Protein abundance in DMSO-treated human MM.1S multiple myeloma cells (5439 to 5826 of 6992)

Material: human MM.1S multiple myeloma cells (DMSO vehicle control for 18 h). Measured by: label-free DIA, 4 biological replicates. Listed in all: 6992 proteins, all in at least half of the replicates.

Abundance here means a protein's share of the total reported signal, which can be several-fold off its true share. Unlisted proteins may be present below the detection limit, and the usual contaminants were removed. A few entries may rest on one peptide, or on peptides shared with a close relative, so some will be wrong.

| rank | gene name | protein name | abundance (ppm) |
| --- | --- | --- | --- |
| 5439 | TMEM9 | Proton-transporting V-type ATPase complex assembly regulator TMEM9 | 8.5 |
| 5440 | SGF29 | SAGA-associated factor 29 | 8.5 |
| 5441 | ISG15 | Ubiquitin-like protein ISG15 | 8.5 |
| 5442 | SLC33A1 | Acetyl-coenzyme A transporter 1 | 8.5 |
| 5443 | TRAM1 | Translocating chain-associated membrane protein 1 | 8.5 |
| 5444 | EURL | Protein EURL homolog | 8.5 |
| 5445 | IGFLR1 | IGF-like family receptor 1 | 8.5 |
| 5446 | ITGB1 | Integrin beta-1 | 8.5 |
| 5447 | BET1 | BET1 homolog | 8.5 |
| 5448 | APOOL | MICOS complex subunit MIC27 | 8.5 |
| 5449 | SMG5 | Nonsense-mediated mRNA decay factor SMG5 | 8.5 |
| 5450 | MTX3 | Metaxin-3 | 8.5 |
| 5451 | TCF12 | Transcription factor 12 | 8.4 |
| 5452 | TFPT | TCF3 fusion partner | 8.4 |
| 5453 | H1-1 | Histone H1.1 | 8.4 |
| 5454 | LZTR1 | Leucine-zipper-like transcriptional regulator 1 | 8.4 |
| 5455 | ZNF451 | E3 SUMO-protein ligase ZNF451 | 8.4 |
| 5456 | POLR3G | DNA-directed RNA polymerase III subunit RPC7 | 8.4 |
| 5457 | AGO1 | Protein argonaute-1 | 8.4 |
| 5458 | APOBEC3D | DNA dC->dU-editing enzyme APOBEC-3D | 8.4 |
| 5459 | TFE3 | Transcription factor E3 | 8.4 |
| 5460 | CHURC1 | Protein Churchill | 8.4 |
| 5461 | SENP5 | Sentrin-specific protease 5 | 8.4 |
| 5462 | ASCC1 | Activating signal cointegrator 1 complex subunit 1 | 8.4 |
| 5463 | AOC1 | Diamine oxidase [copper-containing] | 8.4 |
| 5464 | CTNNBIP1 | Beta-catenin-interacting protein 1 | 8.4 |
| 5465 | TADA1 | Transcriptional adapter 1 | 8.4 |
| 5466 | C10orf90 | (E2-independent) E3 ubiquitin-conjugating enzyme FATS | 8.4 |
| 5467 | UNC93B1 | Protein unc-93 homolog B1 | 8.4 |
| 5468 | PAGR1 | PAXIP1-associated glutamate-rich protein 1 | 8.3 |
| 5469 | FRMD6 | FERM domain-containing protein 6 | 8.3 |
| 5470 | CYTH2 | Cytohesin-2 | 8.3 |
| 5471 | THAP11 | THAP domain-containing protein 11 | 8.3 |
| 5472 | ENO3 | Beta-enolase | 8.3 |
| 5473 | UBN1 | Ubinuclein-1 | 8.3 |
| 5474 | RMI2 | RecQ-mediated genome instability protein 2 | 8.3 |
| 5475 | LGALSL | Galectin-related protein | 8.3 |
| 5476 | CENPO | Centromere protein O | 8.3 |
| 5477 | DENND4B | DENN domain-containing protein 4B | 8.3 |
| 5478 | ATP2B1/ATP2B4 | Plasma membrane calcium-transporting ATPase 1 | 8.3 |
| 5479 | ABL1 | Tyrosine-protein kinase ABL1 | 8.3 |
| 5480 | TEX30 | Testis-expressed protein 30 | 8.3 |
| 5481 | JADE3 | Protein Jade-3 | 8.3 |
| 5482 | ADAR | Double-stranded RNA-specific adenosine deaminase | 8.3 |
| 5483 | SULF1 | Extracellular sulfatase Sulf-1 | 8.3 |
| 5484 | IKBKE | Inhibitor of nuclear factor kappa-B kinase subunit epsilon | 8.3 |
| 5485 | FBXW11/BTRC | F-box/WD repeat-containing protein 11 | 8.3 |
| 5486 | KIDINS220 | Kinase D-interacting substrate of 220 kDa | 8.3 |
| 5487 | PELI1 | E3 ubiquitin-protein ligase pellino homolog 1 | 8.3 |
| 5488 | SLC27A2 | Long-chain fatty acid transport protein 2 | 8.3 |
| 5489 | L3MBTL3 | Lethal(3)malignant brain tumor-like protein 3 | 8.2 |
| 5490 | PLEKHM2 | Pleckstrin homology domain-containing family M member 2 | 8.2 |
| 5491 | POLR1D | Protein POLR1D, isoform 2 | 8.2 |
| 5492 | FANCG | Fanconi anemia group G protein | 8.2 |
| 5493 | GEMIN7 | Gem-associated protein 7 | 8.2 |
| 5494 | SLC19A1 | Reduced folate transporter | 8.2 |
| 5495 | MYO5A | Unconventional myosin-Va | 8.2 |
| 5496 | NIPSNAP3A/NIPSNAP3B | Protein NipSnap homolog 3A | 8.2 |
| 5497 | ALG13 | N-acetylglucosaminyldiphosphodolichol N-acetylglucosaminyltransferase | 8.2 |
| 5498 | CCPG1 | Cell cycle progression protein 1 | 8.2 |
| 5499 | MTHFSD | Methenyltetrahydrofolate synthase domain-containing protein | 8.2 |
| 5500 | SERPINF1 | Pigment epithelium-derived factor | 8.2 |
| 5501 | NEK6 | Serine/threonine-protein kinase Nek6 | 8.2 |
| 5502 | NMNAT3 | Nicotinamide/nicotinic acid mononucleotide adenylyltransferase 3 | 8.1 |
| 5503 | FSAF1 | 40S small subunit processome assembly factor 1 | 8.1 |
| 5504 | TXNL4B | Thioredoxin-like protein 4B | 8.1 |
| 5505 | PEX16 | Peroxisomal membrane protein PEX16 | 8.1 |
| 5506 | SH2D4B | SH2 domain-containing protein 4B | 8.1 |
| 5507 | ABHD16A | Phosphatidylserine lipase ABHD16A | 8.1 |
| 5508 | SNCAIP | Synphilin-1 | 8.1 |
| 5509 | NEDD4 | E3 ubiquitin-protein ligase NEDD4 | 8.1 |
| 5510 | LINC02872 | Uncharacterized protein encoded by LINC02872 | 8.1 |
| 5511 | SREK1IP1 | Protein SREK1IP1 | 8.1 |
| 5512 | ZCCHC3 | Zinc finger CCHC domain-containing protein 3 | 8.1 |
| 5513 | PIMREG | Protein PIMREG | 8.1 |
| 5514 | TRIM38 | E3 ubiquitin-protein ligase TRIM38 | 8.1 |
| 5515 | NCOA7 | Nuclear receptor coactivator 7 | 8.1 |
| 5516 | MIER3 | Mesoderm induction early response protein 3 | 8.1 |
| 5517 | FAM83G | Protein FAM83G | 8 |
| 5518 | TAF1/TAF1L | Transcription initiation factor TFIID subunit 1 | 8 |
| 5519 | TAB3 | TGF-beta-activated kinase 1 and MAP3K7-binding protein 3 | 8 |
| 5520 | ENTR1 | Endosome-associated-trafficking regulator 1 | 8 |
| 5521 | EPC1 | Enhancer of polycomb homolog 1 | 8 |
| 5522 | MAFG/MAFK/MAFF | Transcription factor MafG | 8 |
| 5523 | DYNC2I2 | Cytoplasmic dynein 2 intermediate chain 2 | 8 |
| 5524 | APP | Amyloid-beta precursor protein | 8 |
| 5525 | SEC14L1 | SEC14-like protein 1 | 8 |
| 5526 | L3MBTL4 | Lethal(3)malignant brain tumor-like protein 4 | 8 |
| 5527 | PTRH2 | Peptidyl-tRNA hydrolase 2, mitochondrial | 8 |
| 5528 | CAPN15 | Calpain-15 | 8 |
| 5529 | ATRIP | ATR-interacting protein | 8 |
| 5530 | IFNAR2 | Interferon alpha/beta receptor 2 | 8 |
| 5531 | CCP110 | Centriolar coiled-coil protein of 110 kDa | 8 |
| 5532 | SZT2 | KICSTOR complex protein SZT2 | 8 |
| 5533 | AKR1B10 | Aldo-keto reductase family 1 member B10 | 8 |
| 5534 | KMT2A | Histone-lysine N-methyltransferase 2A | 7.9 |
| 5535 | CASTOR2 | Cytosolic arginine sensor for mTORC1 subunit 2 | 7.9 |
| 5536 | ZCCHC4 | rRNA N(6)-adenosine-methyltransferase ZCCHC4 | 7.9 |
| 5537 | CBX6 | Chromobox protein homolog 6 | 7.9 |
| 5538 | DTNB | Dystrobrevin beta | 7.9 |
| 5539 | KLHL7 | Kelch-like protein 7 | 7.9 |
| 5540 | TEX264 | Testis-expressed protein 264 | 7.9 |
| 5541 | SERPINI1 | Neuroserpin | 7.9 |
| 5542 | MTERF4 | Transcription termination factor 4, mitochondrial | 7.9 |
| 5543 | TNK2 | Activated CDC42 kinase 1 | 7.9 |
| 5544 | BRAP | BRCA1-associated protein | 7.9 |
| 5545 | CDC25C | M-phase inducer phosphatase 3 | 7.9 |
| 5546 | DENND6A | Protein DENND6A | 7.9 |
| 5547 | YBEY | Endoribonuclease YbeY | 7.9 |
| 5548 | C16orf87 | UPF0547 protein C16orf87 | 7.9 |
| 5549 | ARHGAP11A | Rho GTPase-activating protein 11A | 7.8 |
| 5550 | TAF9B | Transcription initiation factor TFIID subunit 9B | 7.8 |
| 5551 | PIK3CB | Phosphatidylinositol 4,5-bisphosphate 3-kinase catalytic subunit beta isoform | 7.8 |
| 5552 | ALDH2 | Aldehyde dehydrogenase, mitochondrial | 7.8 |
| 5553 | SFXN4 | Sideroflexin-4 | 7.8 |
| 5554 | MRPL52 | Large ribosomal subunit protein mL52 | 7.8 |
| 5555 | PABIR2 | PABIR family member 2 | 7.8 |
| 5556 | EP400P1 | Putative EP400-like protein | 7.8 |
| 5557 | BCL9 | B-cell CLL/lymphoma 9 protein | 7.8 |
| 5558 | PXK | PX domain-containing protein kinase-like protein | 7.8 |
| 5559 | MACC1 | Metastasis-associated in colon cancer protein 1 | 7.8 |
| 5560 | MARK2 | Non-specific serine/threonine protein kinase | 7.8 |
| 5561 | CYP20A1 | Cytochrome P450 20A1 | 7.8 |
| 5562 | FIRRM | FIGNL1-interacting regulator of recombination and mitosis | 7.8 |
| 5563 | ATP8A2/ATP8A1 | Phospholipid-transporting ATPase IB | 7.8 |
| 5564 | CTBS | Di-N-acetylchitobiase | 7.8 |
| 5565 | NPEPL1 | Probable aminopeptidase NPEPL1 | 7.8 |
| 5566 | ZNF281 | Zinc finger protein 281 | 7.8 |
| 5567 | RRM2B | Ribonucleoside-diphosphate reductase subunit M2 B | 7.8 |
| 5568 | ZC3H10 | Zinc finger CCCH domain-containing protein 10 | 7.8 |
| 5569 | MAGI1 | Membrane-associated guanylate kinase, WW and PDZ domain-containing protein 1 | 7.8 |
| 5570 | MACIR | Macrophage immunometabolism regulator | 7.8 |
| 5571 | RGP1 | RAB6A-GEF complex partner protein 2 | 7.8 |
| 5572 | GPX1 | Glutathione peroxidase 1 | 7.7 |
| 5573 | SMCR8 | Guanine nucleotide exchange protein SMCR8 | 7.7 |
| 5574 | LYSMD1 | LysM and putative peptidoglycan-binding domain-containing protein 1 | 7.7 |
| 5575 | WDR53 | WD repeat-containing protein 53 | 7.7 |
| 5576 | RABGAP1L | Rab GTPase-activating protein 1-like, isoform 10 | 7.7 |
| 5577 | BRMS1L | Breast cancer metastasis-suppressor 1-like protein | 7.7 |
| 5578 | TIAM1 | Rho guanine nucleotide exchange factor TIAM1 | 7.7 |
| 5579 | KLHL42 | Kelch-like protein 42 | 7.7 |
| 5580 | BIRC5 | Baculoviral IAP repeat-containing protein 5 | 7.7 |
| 5581 | FAM168A | Protein FAM168A | 7.7 |
| 5582 | LRR1 | Leucine-rich repeat protein 1 | 7.7 |
| 5583 | SNAP47 | Synaptosomal-associated protein 47 | 7.7 |
| 5584 | FOXJ3 | Forkhead box protein J3 | 7.7 |
| 5585 | PRRC2C | Protein PRRC2C | 7.7 |
| 5586 | ORC1 | Origin recognition complex subunit 1 | 7.7 |
| 5587 | GOLGA5 | Golgin subfamily A member 5 | 7.7 |
| 5588 | DTX3L | E3 ubiquitin-protein ligase DTX3L | 7.7 |
| 5589 | MNAT1 | CDK-activating kinase assembly factor MAT1 | 7.6 |
| 5590 | ATP5MK | ATP synthase F(0) complex subunit k, mitochondrial | 7.6 |
| 5591 | RBFA | Putative ribosome-binding factor A, mitochondrial | 7.6 |
| 5592 | TPM1 | Tropomyosin 1 (Alpha), isoform CRA_m | 7.6 |
| 5593 | RAD17 | Cell cycle checkpoint protein RAD17 | 7.6 |
| 5594 | ERGIC2 | Endoplasmic reticulum-Golgi intermediate compartment protein 2 | 7.6 |
| 5595 | RPUSD4 | Pseudouridylate synthase RPUSD4, mitochondrial | 7.6 |
| 5596 | IQCB1 | IQ calmodulin-binding motif-containing protein 1 | 7.6 |
| 5597 | UBXN2A | UBX domain-containing protein 2A | 7.6 |
| 5598 | TDRD7 | Tudor domain-containing protein 7 | 7.6 |
| 5599 | RFXAP | Regulatory factor X-associated protein | 7.6 |
| 5600 | CDKAL1 | Threonylcarbamoyladenosine tRNA methylthiotransferase | 7.6 |
| 5601 | SH2B1 | SH2B adapter protein 1 | 7.6 |
| 5602 | MICU2 | Calcium uptake protein 2, mitochondrial | 7.6 |
| 5603 | SRC | Proto-oncogene tyrosine-protein kinase Src | 7.5 |
| 5604 | SERGEF | Secretion-regulating guanine nucleotide exchange factor | 7.5 |
| 5605 | SLC30A6 | Zinc transporter 6 | 7.5 |
| 5606 | SPINT1 | Kunitz-type protease inhibitor 1 | 7.5 |
| 5607 | HSD17B7 | 3-keto-steroid reductase/17-beta-hydroxysteroid dehydrogenase 7 | 7.5 |
| 5608 | WRN | Bifunctional 3'-5' exonuclease/ATP-dependent helicase WRN | 7.5 |
| 5609 | TSC22D2 | TSC22 domain family protein 2 | 7.5 |
| 5610 | BET1L | BET1-like protein | 7.5 |
| 5611 | NAA80 | N-alpha-acetyltransferase 80 | 7.5 |
| 5612 | SMYD2 | N-lysine methyltransferase SMYD2 | 7.5 |
| 5613 | PAPSS2 | Bifunctional 3'-phosphoadenosine 5'-phosphosulfate synthase 2 | 7.5 |
| 5614 | SLC12A9 | Solute carrier family 12 member 9 | 7.5 |
| 5615 | GNPTG | N-acetylglucosamine-1-phosphotransferase subunit gamma | 7.5 |
| 5616 | SNTB1 | Beta-1-syntrophin | 7.5 |
| 5617 | RPP25L | Ribonuclease P protein subunit p25-like protein | 7.5 |
| 5618 | MBOAT7 | Membrane-bound acylglycerophosphatidylinositol O-acyltransferase MBOAT7 | 7.5 |
| 5619 | CD70 | CD70 antigen | 7.5 |
| 5620 | PBLD | Phenazine biosynthesis-like domain-containing protein | 7.5 |
| 5621 | RP9 | Retinitis pigmentosa 9 protein | 7.5 |
| 5622 | EVL | Ena/VASP-like protein | 7.5 |
| 5623 | CASKIN2 | Caskin-2 | 7.5 |
| 5624 | HNRNPA1 | Heterogeneous nuclear ribonucleoprotein A1 | 7.4 |
| 5625 | NDRG2 | Protein NDRG2 | 7.4 |
| 5626 | TBP | TATA-box-binding protein | 7.4 |
| 5627 | TNFAIP8 | Tumor necrosis factor alpha-induced protein 8 | 7.4 |
| 5628 | MED31 | Mediator of RNA polymerase II transcription subunit 31 | 7.4 |
| 5629 | NABP1 | SOSS complex subunit B2 | 7.4 |
| 5630 | SPRYD3 | SPRY domain-containing protein 3 | 7.4 |
| 5631 | LAT2 | Linker for activation of T-cells family member 2 | 7.4 |
| 5632 | NPAT | Protein NPAT | 7.4 |
| 5633 | TTC14 | Tetratricopeptide repeat protein 14 | 7.4 |
| 5634 | TMED2 | Transmembrane emp24 domain-containing protein 2 | 7.4 |
| 5635 | MYSM1 | Deubiquitinase MYSM1 | 7.4 |
| 5636 | ZNF408 | Zinc finger protein 408 | 7.4 |
| 5637 | PRKAR1B | cAMP-dependent protein kinase type I-beta regulatory subunit | 7.4 |
| 5638 | TMEM126A | Transmembrane protein 126A | 7.4 |
| 5639 | PPCDC | Phosphopantothenoylcysteine decarboxylase | 7.4 |
| 5640 | AMZ2 | Archaemetzincin-2 | 7.4 |
| 5641 | CCDC91 | Coiled-coil domain-containing protein 91 | 7.4 |
| 5642 | EPB41L1 | Band 4.1-like protein 1 | 7.3 |
| 5643 | DHRS7B | Dehydrogenase/reductase SDR family member 7B | 7.3 |
| 5644 | ASNSD1 | Asparagine synthetase domain-containing protein 1 | 7.3 |
| 5645 | C9orf40 | Uncharacterized protein C9orf40 | 7.3 |
| 5646 | ZFTRAF1 | Zinc finger TRAF-type-containing protein 1 | 7.3 |
| 5647 | ING4 | Inhibitor of growth protein 4 | 7.3 |
| 5648 | ALKBH2 | DNA oxidative demethylase ALKBH2 | 7.3 |
| 5649 | CEP250 | Centrosome-associated protein CEP250 | 7.3 |
| 5650 | SYNM | Synemin | 7.3 |
| 5651 | TYSND1 | Peroxisomal leader peptide-processing protease | 7.3 |
| 5652 | SBF1 | Myotubularin-related protein 5 | 7.3 |
| 5653 | PRAF2 | PRA1 family protein 2 | 7.3 |
| 5654 | INPP5B | Type II inositol 1,4,5-trisphosphate 5-phosphatase | 7.3 |
| 5655 | DYM | Dymeclin | 7.3 |
| 5656 | KAT6A | Histone acetyltransferase KAT6A | 7.3 |
| 5657 | ABCB8 | Mitochondrial potassium channel ATP-binding subunit | 7.3 |
| 5658 | ACACB | Acetyl-CoA carboxylase 2 | 7.3 |
| 5659 | ICA1 | Islet cell autoantigen 1 | 7.3 |
| 5660 | CEP290 | Centrosomal protein of 290 kDa | 7.3 |
| 5661 | RGN | Regucalcin | 7.3 |
| 5662 | DGKE | Diacylglycerol kinase epsilon | 7.2 |
| 5663 | RBL2 | Retinoblastoma-like protein 2 | 7.2 |
| 5664 | URM1 | Ubiquitin-related modifier 1 | 7.2 |
| 5665 | SSH1 | Protein phosphatase Slingshot homolog 1 | 7.2 |
| 5666 | NAA40 | N-alpha-acetyltransferase 40 | 7.2 |
| 5667 | CENPK | Centromere protein K | 7.2 |
| 5668 | GPN3 | GPN-loop GTPase 3 | 7.2 |
| 5669 | GSKIP | GSK3B-interacting protein | 7.2 |
| 5670 | OBSL1 | Obscurin-like protein 1 | 7.2 |
| 5671 | SMYD3 | Histone-lysine N-methyltransferase SMYD3 | 7.2 |
| 5672 | WDTC1 | WD and tetratricopeptide repeats protein 1 | 7.2 |
| 5673 | NDUFC2 | NADH dehydrogenase [ubiquinone] 1 subunit C2 | 7.2 |
| 5674 | YY1AP1 | YY1-associated protein 1 | 7.2 |
| 5675 | PFN2 | Profilin | 7.2 |
| 5676 | MTBP | Mdm2-binding protein | 7.2 |
| 5677 | MAST2 | Microtubule-associated serine/threonine-protein kinase 2 | 7.2 |
| 5678 | ALDH7A1 | Alpha-aminoadipic semialdehyde dehydrogenase | 7.2 |
| 5679 | INO80 | Chromatin-remodeling ATPase INO80 | 7.2 |
| 5680 | HAUS7 | HAUS augmin-like complex subunit 7 | 7.2 |
| 5681 | MOV10 | Helicase MOV-10 | 7.1 |
| 5682 | TGOLN2 | Trans-Golgi network integral membrane protein 2 | 7.1 |
| 5683 | CTHRC1 | Collagen triple helix repeat-containing protein 1 | 7.1 |
| 5684 | NT5C3B | 7-methylguanosine phosphate-specific 5'-nucleotidase | 7.1 |
| 5685 | POC1A | POC1 centriolar protein homolog A | 7.1 |
| 5686 | LMTK2 | Serine/threonine-protein kinase LMTK2 | 7.1 |
| 5687 | PARP14 | Protein mono-ADP-ribosyltransferase PARP14 | 7.1 |
| 5688 | GLMP | Glycosylated lysosomal membrane protein | 7.1 |
| 5689 | ABHD17B | Alpha/beta hydrolase domain-containing protein 17B | 7.1 |
| 5690 | PPP6R2 | Serine/threonine-protein phosphatase 6 regulatory subunit 2 | 7.1 |
| 5691 | COQ8B | Atypical kinase COQ8B, mitochondrial | 7.1 |
| 5692 | CDK5RAP1 | Mitochondrial tRNA methylthiotransferase CDK5RAP1 | 7.1 |
| 5693 | MCUR1 | Mitochondrial calcium uniporter regulator 1 | 7.1 |
| 5694 | FBXL6 | F-box/LRR-repeat protein 6 | 7.1 |
| 5695 | PLCH1 | 1-phosphatidylinositol 4,5-bisphosphate phosphodiesterase eta-1 | 7.1 |
| 5696 | PGGHG | Protein-glucosylgalactosylhydroxylysine glucosidase | 7.1 |
| 5697 | FBXO46 | F-box only protein 46 | 7.1 |
| 5698 | ATF6 | Cyclic AMP-dependent transcription factor ATF-6 alpha | 7.1 |
| 5699 | SSH2 | Protein phosphatase Slingshot homolog 2 | 7 |
| 5700 | MSL2 | E3 ubiquitin-protein ligase MSL2 | 7 |
| 5701 | KANSL3 | KAT8 regulatory NSL complex subunit 3 | 7 |
| 5702 | GANC | Neutral alpha-glucosidase C | 7 |
| 5703 | CDKN2AIPNL | CDKN2AIP N-terminal-like protein | 7 |
| 5704 | RELCH | RAB11-binding protein RELCH | 7 |
| 5705 | LIN37 | Protein lin-37 homolog | 7 |
| 5706 | FAM111A | Serine protease FAM111A | 7 |
| 5707 | RMI1 | RecQ-mediated genome instability protein 1 | 7 |
| 5708 | PLGRKT | Plasminogen receptor (KT) | 7 |
| 5709 | RAB5IF | GEL complex subunit OPTI | 7 |
| 5710 | NPC1 | NPC intracellular cholesterol transporter 1 | 7 |
| 5711 | PPHLN1 | Periphilin-1 | 7 |
| 5712 | SLC35B3 | Adenosine 3'-phospho 5'-phosphosulfate transporter 2 | 7 |
| 5713 | CEP152 | Centrosomal protein of 152 kDa | 7 |
| 5714 | MAPDA | N6-Methyl-AMP deaminase | 7 |
| 5715 | NAA20 | N-alpha-acetyltransferase 20 | 7 |
| 5716 | NAA16 | N-alpha-acetyltransferase 16, NatA auxiliary subunit | 7 |
| 5717 | WDR41 | WD repeat-containing protein 41 | 7 |
| 5718 | USP38 | Ubiquitin carboxyl-terminal hydrolase 38 | 7 |
| 5719 | SFT2D2 | Vesicle transport protein SFT2B | 7 |
| 5720 | MED13L | Mediator of RNA polymerase II transcription subunit 13-like | 6.9 |
| 5721 | FBH1 | F-box DNA helicase 1 | 6.9 |
| 5722 | TRMT44 | Probable tRNA (uracil-O(2)-)-methyltransferase | 6.9 |
| 5723 | CCNB2 | G2/mitotic-specific cyclin-B2 | 6.9 |
| 5724 | LIN52 | Protein lin-52 homolog | 6.9 |
| 5725 | CHML | Rab proteins geranylgeranyltransferase component A 2 | 6.9 |
| 5726 | TRMT5 | tRNA (guanine(37)-N(1))-methyltransferase | 6.9 |
| 5727 | GCAT | 2-amino-3-ketobutyrate coenzyme A ligase, mitochondrial | 6.9 |
| 5728 | CTIF | CBP80/20-dependent translation initiation factor | 6.9 |
| 5729 | OSBPL7 | Oxysterol-binding protein-related protein 7 | 6.9 |
| 5730 | FBLN1 | Fibulin-1 | 6.9 |
| 5731 | MCRS1 | Microspherule protein 1 | 6.9 |
| 5732 | RHPN2/RHPN2P1 | Rhophilin-2 | 6.9 |
| 5733 | VPS37C | Vacuolar protein sorting-associated protein 37C | 6.9 |
| 5734 | ENAH | Protein enabled homolog | 6.9 |
| 5735 | SPTY2D1 | Protein SPT2 homolog | 6.8 |
| 5736 | MNT | Max-binding protein MNT | 6.8 |
| 5737 | TRIO | Triple functional domain protein | 6.8 |
| 5738 | ITPR3 | Inositol 1,4,5-trisphosphate-gated calcium channel ITPR3 | 6.8 |
| 5739 | ZNF800 | Zinc finger protein 800 | 6.8 |
| 5740 | JOSD2 | Josephin-2 | 6.8 |
| 5741 | ABHD4 | (Lyso)-N-acylphosphatidylethanolamine lipase | 6.8 |
| 5742 | EFEMP1 | EGF-containing fibulin-like extracellular matrix protein 1 | 6.8 |
| 5743 | VHL | von Hippel-Lindau disease tumor suppressor | 6.8 |
| 5744 | ZFYVE1 | Zinc finger FYVE domain-containing protein 1 | 6.8 |
| 5745 | YAP1 | Transcriptional coactivator YAP1 | 6.8 |
| 5746 | TFEB | Transcription factor EB | 6.8 |
| 5747 | SLC38A10 | Solute carrier family 38 member 10 | 6.8 |
| 5748 | MAD2L2 | Mitotic spindle assembly checkpoint protein MAD2B | 6.8 |
| 5749 | AUTS2 | Autism susceptibility gene 2 protein | 6.8 |
| 5750 | HOOK2 | Protein Hook homolog 2 | 6.8 |
| 5751 | TMED5 | Transmembrane emp24 domain-containing protein 5 | 6.8 |
| 5752 | GCSAM | Germinal center-associated signaling and motility protein | 6.8 |
| 5753 | JUN | Transcription factor Jun | 6.8 |
| 5754 | MKNK1 | MAP kinase-interacting serine/threonine-protein kinase 1 | 6.8 |
| 5755 | CTBP1 | C-terminal-binding protein 1 | 6.8 |
| 5756 | GOSR2 | Golgi SNAP receptor complex member 2 | 6.8 |
| 5757 | ZNF318 | Zinc finger protein 318 | 6.8 |
| 5758 | CFL2 | Cofilin-2 | 6.7 |
| 5759 | ERN1 | Serine/threonine-protein kinase/endoribonuclease IRE1 | 6.7 |
| 5760 | DGKA | Diacylglycerol kinase alpha | 6.7 |
| 5761 | TNFRSF14 | Tumor necrosis factor receptor superfamily member 14 | 6.7 |
| 5762 | RIOX1 | Ribosomal oxygenase 1 | 6.7 |
| 5763 | TRIM41 | E3 ubiquitin-protein ligase TRIM41 | 6.7 |
| 5764 | SCO2 | Protein SCO2 homolog, mitochondrial | 6.7 |
| 5765 | LOC402624 | C2H2-type domain-containing protein | 6.7 |
| 5766 | BNIP1 | Vesicle transport protein SEC20 | 6.7 |
| 5767 | FAM118A | Protein FAM118A | 6.7 |
| 5768 | UVSSA | UV-stimulated scaffold protein A | 6.7 |
| 5769 | EAF2 | ELL-associated factor 2 | 6.7 |
| 5770 | STK32C | Serine/threonine-protein kinase 32C | 6.7 |
| 5771 | ANKRD40 | Ankyrin repeat domain-containing protein 40 | 6.7 |
| 5772 | PLXNC1 | Plexin-C1 | 6.7 |
| 5773 | MDFIC | MyoD family inhibitor domain-containing protein | 6.7 |
| 5774 | MACO1 | Macoilin | 6.7 |
| 5775 | KDSR | 3-ketodihydrosphingosine reductase | 6.7 |
| 5776 | CRTC1 | CREB-regulated transcription coactivator 1 | 6.7 |
| 5777 | RAB23 | Ras-related protein Rab-23 | 6.6 |
| 5778 | ACBD7 | Acyl-CoA-binding domain-containing protein 7 | 6.6 |
| 5779 | PICK1 | PRKCA-binding protein | 6.6 |
| 5780 | ADAT2 | tRNA-specific adenosine deaminase 2 | 6.6 |
| 5781 | CLMN | Calmin | 6.6 |
| 5782 | CAPG | Macrophage-capping protein | 6.6 |
| 5783 | AFMID | Kynurenine formamidase | 6.6 |
| 5784 | ABHD5 | 1-acylglycerol-3-phosphate O-acyltransferase ABHD5 | 6.6 |
| 5785 | EEIG1 | Early estrogen-induced gene 1 protein | 6.6 |
| 5786 | SMG6 | Telomerase-binding protein EST1A | 6.6 |
| 5787 | FBXO9 | F-box only protein 9 | 6.6 |
| 5788 | NKIRAS2 | NF-kappa-B inhibitor-interacting Ras-like protein 2 | 6.6 |
| 5789 | SGO2 | Shugoshin 2 | 6.6 |
| 5790 | MMAA | Methylmalonic aciduria type A protein, mitochondrial | 6.6 |
| 5791 | KLF16 | Krueppel-like factor 16 | 6.6 |
| 5792 | RAI1 | Retinoic acid-induced protein 1 | 6.6 |
| 5793 | NT5E | 5'-nucleotidase | 6.6 |
| 5794 | NDUFAB1 | Acyl carrier protein | 6.5 |
| 5795 | TIMM23/TIMM23B | Mitochondrial import inner membrane translocase subunit Tim23 | 6.5 |
| 5796 | SLC35F6 | Solute carrier family 35 member F6 | 6.5 |
| 5797 | TRAPPC14 | Trafficking protein particle complex subunit 14 | 6.5 |
| 5798 | INSR | Insulin receptor | 6.5 |
| 5799 | AP5M1 | AP-5 complex subunit mu-1 | 6.5 |
| 5800 | MORF4L1 | Mortality factor 4-like protein 1 | 6.5 |
| 5801 | AUP1 | Lipid droplet-regulating VLDL assembly factor AUP1 | 6.5 |
| 5802 | GPX7 | Glutathione peroxidase 7 | 6.5 |
| 5803 | HOMEZ | Homeobox and leucine zipper protein Homez | 6.5 |
| 5804 | SCAI | Protein SCAI | 6.5 |
| 5805 | XPC | DNA repair protein complementing XP-C cells | 6.5 |
| 5806 | CCR1 | C-C chemokine receptor type 1 | 6.5 |
| 5807 | RAB33B | Ras-related protein Rab-33B | 6.5 |
| 5808 | AGGF1 | Angiogenic factor with G patch and FHA domains 1 | 6.5 |
| 5809 | GEN1 | Flap endonuclease GEN homolog 1 | 6.5 |
| 5810 | MTF2 | Metal-response element-binding transcription factor 2 | 6.5 |
| 5811 | RPIA | Ribose-5-phosphate isomerase | 6.4 |
| 5812 | SPTLC1 | Serine palmitoyltransferase 1 | 6.4 |
| 5813 | NDNF | Protein NDNF | 6.4 |
| 5814 | ANAPC10 | Anaphase-promoting complex subunit 10 | 6.4 |
| 5815 | MARK3 | MAP/microtubule affinity-regulating kinase 3 | 6.4 |
| 5816 | PCGF1 | Polycomb group RING finger protein 1 | 6.4 |
| 5817 | MFSD6 | Major facilitator superfamily domain-containing protein 6 | 6.4 |
| 5818 | SIAH2 | E3 ubiquitin-protein ligase SIAH2 | 6.4 |
| 5819 | BAP1 | Ubiquitin carboxyl-terminal hydrolase BAP1 | 6.4 |
| 5820 | TYW3 | tRNA wybutosine-synthesizing protein 3 homolog | 6.4 |
| 5821 | GSTA3 | Glutathione S-transferase A3 | 6.4 |
| 5822 | PRR3 | Proline-rich protein 3 | 6.4 |
| 5823 | PML | Protein PML | 6.4 |
| 5824 | LRATD2 | Protein LRATD2 | 6.4 |
| 5825 | B4GALT1 | Beta-1,4-galactosyltransferase 1 | 6.4 |
| 5826 | PDP1 | [Pyruvate dehydrogenase [acetyl-transferring]]-phosphatase 1, mitochondrial | 6.4 |